BT_3332, SusC homolog in Bacteroides thetaiotaomicron

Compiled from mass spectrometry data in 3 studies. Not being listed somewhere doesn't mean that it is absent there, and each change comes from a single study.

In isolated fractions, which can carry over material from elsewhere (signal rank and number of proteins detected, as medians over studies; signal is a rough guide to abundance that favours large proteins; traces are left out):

cultured cells, outer membrane vesicles	rank 170 of 760 (1 study)

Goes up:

Bacteroides thetaiotaomicron VPI-5482 cultures in minimal medium | mucin vs glucose as sole carbon source | quantified only in Mucin (n=3)
outer membrane vesicles from cultures of Bacteroides thetaiotaomicron VPI-5482 | glucose-6-phosphate dehydrogenase (BT1221) deletion vs wild type | 2× (n=5)
whole cells of Bacteroides thetaiotaomicron VPI-5482 | ppGpp0 in rokA deletion vs rokA deletion alone | 2.5× (n=5)
whole cells of Bacteroides thetaiotaomicron VPI-5482 | rokA deletion in ppGpp0 background vs ppGpp0 alone | 2.2× (n=6)